# PDPK1 – 3-phosphoinositide-dependent protein kinase 1 in Homo sapiens [O15530] (entries 1 to 166 of 333)

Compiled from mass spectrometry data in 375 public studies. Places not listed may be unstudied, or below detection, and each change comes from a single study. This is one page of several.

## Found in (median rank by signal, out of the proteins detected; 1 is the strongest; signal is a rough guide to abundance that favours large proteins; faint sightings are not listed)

urothelial cells (Homo sapiens with BK polyomavirus) — rank 1200 of 7500 (1 study)
urothelial cells — rank 1200 of 7500 (1 study)
MCF7 and T47D cells — rank 1500 of 7400 (1 study)
renal proximal tubular epithelial cells (Homo sapiens with BK polyomavirus) — rank 1700 of 7500 (1 study)
perirhinal cortex — rank 1300 of 4900 (1 study)
LM2 cells — rank 1700 of 7400 (1 study)
premotor cortex — rank 1200 of 3700 (1 study)
renal proximal tubular epithelial cells — rank 1700 of 7500 (1 study)
MRC-5 cells (Homo sapiens with Simian adenovirus Y25 with Severe acute respiratory syndrome coronavirus 2) — rank 1600 of 5900 (1 study)
white matter — rank 1600 of 5200 (2 studies, 1400 to 1800)
MRC-5 cells — rank 1700 of 5900 (1 study)
placenta barrier model — rank 1900 of 7000 (1 study)
kidney — rank 1900 of 6400 (1 study)
coronary artery smooth muscle cells — rank 1500 of 4000 (1 study)
mature monocyte-derived dendritic cells (Homo sapiens with human herpesvirus 1) — rank 1500 of 3800 (1 study)
induced neurons — rank 2000 of 6700 (4 studies, 1500 to 2200)
MEL202 R625G-DEG cells — rank 2200 of 7900 (1 study)
CA1 region of hippocampus — rank 1800 of 5300 (1 study)
temporal cortex — rank 1700 of 4800 (2 studies, 1600 to 1900)
fibroblasts (Homo sapiens with Human betaherpesvirus 5) — rank 2100 of 6900 (1 study)
entorhinal cortex — rank 1800 of 4800 (1 study)
colorectal cancer organoids — rank 2000 of 6300 (2 studies, 1900 to 2200)
Ishikawa cells — rank 2100 of 6800 (1 study)
iPSC-derived neurons — rank 2300 of 7500 (4 studies, 1500 to 3500)
ovarian clear cell carcinoma cells — rank 2100 of 6100 (1 study)
organotypic epidermis — rank 2200 of 6700 (1 study)
blood neutrophils — rank 1800 of 3900 (6 studies, 240 to 2600)
blood platelets — rank 1700 of 3700 (2 studies)
pleura — rank 2100 of 5500 (1 study)
hippocampus — rank 1900 of 4200 (3 studies, 1400 to 2000)
subcutaneous adipose tissue — rank 1800 of 3900 (1 study)
dentate gyrus — rank 2000 of 4900 (1 study)
bronchoalveolar lavage fluid — rank 2000 of 4600 (1 study)
monocyte-derived mature dendritic cells (Homo sapiens with Human alphaherpesvirus 1) — rank 1900 of 3900 (1 study)
Jurkat cells — rank 2600 of 7300 (4 studies, 2100 to 3900)
prostate cancer organoids — rank 2500 of 7100 (1 study)
prefrontal cortex — rank 2800 of 8500 (1 study)
mammary xenograft tumor (Homo sapiens with Mus musculus) — rank 2700 of 8100 (1 study)
temporal lobe — rank 1900 of 3800 (1 study)
skin — rank 2100 of 4700 (1 study)
neurons — rank 2300 of 5800 (1 study)
A549 cells (Homo sapiens with Simian adenovirus Y25 with Severe acute respiratory syndrome coronavirus 2) — rank 2500 of 6400 (1 study)
HaCaT cells (Homo sapiens with Human alphaherpesvirus 1) — rank 2500 of 6600 (1 study)
SK-MEL-28 cells — rank 3200 of 11000 (1 study)
iPSC-derived astrocytes (Homo sapiens with JC polyomavirus) — rank 2700 of 7600 (1 study)
double-positive cells — rank 2400 of 5800 (1 study)
esophagus — rank 2500 of 6000 (1 study)
frontal cortex — rank 2300 of 5300 (2 studies, 2100 to 2600)
bone marrow mesenchymal stem cells — rank 2700 of 7100 (1 study)
iPSC-derived neuronal cells — rank 2800 of 7600 (1 study)
lung — rank 3200 of 9800 (2 studies, 2900 to 3500)
melanoma — rank 2800 of 7400 (2 studies, 2500 to 3100)
293T cells — rank 2800 of 7600 (1 study)
giant cell tumor of bone cells — rank 2700 of 7000 (1 study)
HLE-B3 cells — rank 2200 of 4600 (1 study)
kidney tubular epithelial cells — rank 3200 of 9200 (1 study)
occipital cortex — rank 2000 of 3800 (1 study)
D283 Med cells — rank 3200 of 9600 (1 study)
293T cells (Homo sapiens with Severe acute respiratory syndrome coronavirus 2) — rank 2900 of 7600 (1 study)
mature monocyte-derived dendritic cells (Homo sapiens with human herpesvirus 2) — rank 2100 of 3800 (1 study)
cultured adipocytes — rank 2600 of 6000 (1 study)
monocyte-derived mature dendritic cells (Homo sapiens with Human alphaherpesvirus 2) — rank 2100 of 3900 (1 study)
mature monocyte-derived dendritic cells — rank 2100 of 3800 (1 study)
SNU-423 cells — rank 2800 of 6600 (1 study)
glioblastoma stem cells — rank 2000 of 3400 (1 study)
osteosarcoma cells — rank 2900 of 7100 (1 study)
BxPC-3 cells — rank 2000 of 3400 (2 studies)
tear fluid — rank 1900 of 3200 (2 studies, 1800 to 2100)
anterior lens capsule — rank 2500 of 5500 (1 study)
MCF7 cells — rank 2800 of 6900 (11 studies, middle half 2600 to 4000)
brain organoids (Homo sapiens with Oropouche virus) — rank 2500 of 5200 (1 study)
dermal microvascular endothelial cells — rank 2800 of 6700 (2 studies, 2400 to 3300)
Calu-3 cells (Homo sapiens with Severe acute respiratory syndrome coronavirus 2) — rank 3000 of 7400 (3 studies, 2500 to 5100)
substantia nigra — rank 2500 of 5000 (2 studies, 2400 to 2500)
cerebral cortex — rank 2700 of 6100 (2 studies, 2600 to 2900)
iPSC-derived neural cells — rank 3200 of 8300 (1 study)
osteoblasts — rank 3000 of 7100 (1 study)
HCCLM3 cells — rank 2700 of 5800 (1 study)
fibroblasts — rank 3000 of 7200 (2 studies, 1400 to 4600)
Hs 578T cells — rank 2600 of 5500 (1 study)
cortical organoids — rank 2500 of 4800 (3 studies, 2300 to 3100)
LS180 cells — rank 3800 of 11000 (1 study)
monocyte-derived mature dendritic cells — rank 2300 of 3900 (1 study)
BT-549 cells — rank 3100 of 7200 (2 studies, 2800 to 3400)
cerebellum — rank 2200 of 3700 (1 study)
HFFF2 cells — rank 3000 of 6700 (1 study)
middle temporal gyrus — rank 2100 of 3200 (1 study)
KM12C cells — rank 3000 of 6800 (1 study)
sensorimotor cortex — rank 2100 of 3200 (1 study)
OECM-1 cells — rank 3000 of 6700 (1 study)
mesangial cells — rank 3100 of 6800 (1 study)
NALM-6 cells — rank 3400 of 8100 (1 study)
iPSC-derived cardioids — rank 2500 of 4600 (1 study)
AGS cells — rank 3000 of 6500 (2 studies, 2600 to 3400)
1321N1 cells — rank 3900 of 11000 (1 study)
SW1463 cells — rank 3500 of 8600 (1 study)
lentoid bodies — rank 3500 of 8700 (1 study)
medulloblastoma tumor — rank 3400 of 8300 (1 study)
HFFF2 cells (Homo sapiens with Human betaherpesvirus 5) — rank 3100 of 6800 (1 study)
GSC456 glioblastoma stem cells — rank 3200 of 7000 (1 study)
Caco-2 cells — rank 3200 of 7100 (2 studies, 3000 to 3400)
pericytes — rank 3100 of 6500 (1 study)
neural progenitor cells — rank 2900 of 5700 (1 study)
craniopharyngioma — rank 2800 of 5300 (1 study)
luminal progenitor cells — rank 3000 of 5800 (1 study)
Huh7 cells (Homo sapiens with Severe acute respiratory syndrome coronavirus 2) — rank 3400 of 7600 (1 study)
pancreatic cancer cells — rank 3300 of 7000 (2 studies, 3200 to 3300)
SNU-C5 cells (Homo sapiens with Escherichia coli) — rank 3700 of 9100 (1 study)
T-ALL cells — rank 3400 of 7500 (1 study)
pheochromocytoma cells — rank 2400 of 3600 (1 study)
patient-derived tumoroids — rank 3200 of 6600 (1 study)
lymphoma cell lines — rank 3800 of 9100 (1 study)
HFFF-TERT fibroblasts (Homo sapiens with human cytomegalovirus) — rank 3400 of 7300 (1 study)
KM12SM cells — rank 3300 of 6700 (1 study)
cervical squamous cell carcinoma cells — rank 3200 of 6300 (1 study)
HepG2 cells — rank 3600 of 7900 (10 studies, middle half 3200 to 4000)
pericytes (Homo sapiens with Severe acute respiratory syndrome coronavirus 2) — rank 3200 of 6500 (1 study)
SNU-C5 cells — rank 3600 of 8000 (1 study)
BT-474 cells — rank 3200 of 6100 (3 studies, 3100 to 4900)
hippocampal graft (Homo sapiens with Mus musculus) — rank 3500 of 7600 (1 study)
Huh7 cells (Homo sapiens with SARS coronavirus) — rank 3300 of 6500 (1 study)
pericytes (Homo sapiens with Human immunodeficiency virus 1 with Severe acute respiratory syndrome coronavirus 2) — rank 3300 of 6500 (1 study)
SW620 cells — rank 3300 of 6800 (3 studies, 3100 to 4400)
IMR-90 cells — rank 3500 of 7500 (1 study)
SW480 cells — rank 3700 of 7900 (3 studies, 3500 to 6000)
DLD-1 cells — rank 3900 of 8900 (3 studies, 3400 to 5900)
colorectal tumor — rank 4100 of 10000 (1 study)
iPSC-derived cortical neurons — rank 3000 of 5500 (2 studies, 1800 to 4300)
astrocytes — rank 3100 of 5600 (1 study)
dermal fibroblasts — rank 3100 of 5700 (4 studies, 2300 to 3700)
T47D cells — rank 3200 of 5900 (3 studies, 2300 to 3600)
Huh7 cells (Homo sapiens with MERS coronavirus) — rank 3400 of 6900 (1 study)
iPSC-derived endothelial cells — rank 3400 of 6700 (1 study)
PSN1 cells — rank 4000 of 8900 (1 study)
MDA-MB-231 cells — rank 3500 of 7000 (9 studies, middle half 3400 to 3800)
Caco-2 cells (Homo sapiens with Severe acute respiratory syndrome coronavirus 2) — rank 3300 of 6300 (2 studies, 3100 to 3500)
VCaP cells — rank 3600 of 7100 (1 study)
colorectal adenoma — rank 3400 of 6300 (2 studies, 3300 to 3400)
hESC-derived organoids — rank 3600 of 7200 (1 study)
cancer-associated fibroblasts — rank 3500 of 6700 (2 studies, 3000 to 4000)
MCF10A cells — rank 3700 of 7300 (4 studies, 3000 to 6100)
NB1 cells — rank 3900 of 8300 (2 studies, 2300 to 5600)
brain — rank 3100 of 5100 (2 studies, 2700 to 3500)
astrocytes (Homo sapiens with Severe acute respiratory syndrome coronavirus 2) — rank 3200 of 5600 (1 study)
HFFF-TERT fibroblasts (Homo sapiens with Human betaherpesvirus 5) — rank 3600 of 7000 (2 studies, 3300 to 4000)
Hep3B2.1-7 cells — rank 3500 of 6600 (1 study)
mesenchymal stem cells — rank 3600 of 6900 (2 studies, 3300 to 4000)
T2 cells — rank 3000 of 4700 (1 study)
PC-3 cells — rank 3700 of 7200 (4 studies, 3500 to 5900)
breast tumor — rank 3300 of 5800 (2 studies, 2900 to 3800)
U2OS cells — rank 3800 of 7600 (5 studies, 3100 to 6000)
iPSC-derived microglia — rank 3600 of 6700 (2 studies, 2600 to 4600)
HMy2.C1R cells — rank 3900 of 7700 (1 study)
iPSC-derived astrocytes — rank 3700 of 6900 (2 studies, 2800 to 4600)
Merkel cell carcinoma xenograft tumor (Homo sapiens with Mus musculus) — rank 4600 of 11000 (1 study)
Huh7 cells — rank 4000 of 7900 (6 studies, 3300 to 5600)
astrocytes (Homo sapiens with Human immunodeficiency virus 1 with Severe acute respiratory syndrome coronavirus 2) — rank 3400 of 5600 (1 study)
telencephalic organoids — rank 3500 of 5900 (1 study)
monocyte-derived macrophages — rank 3200 of 5100 (2 studies, 2900 to 3500)
MM.1S cells — rank 3700 of 6800 (3 studies, 3600 to 4600)
MDA-MB-468 cells — rank 4700 of 11000 (1 study)
pancreatic islets — rank 3100 of 4700 (1 study)
LNCaP cells — rank 3700 of 6600 (3 studies, 2800 to 4300)
HaCaT cells — rank 4100 of 8100 (2 studies, 2500 to 5800)
THP-1 cells — rank 3600 of 6000 (3 studies, 3100 to 3900)
A549 cells — rank 4000 of 7400 (9 studies, middle half 3300 to 4500)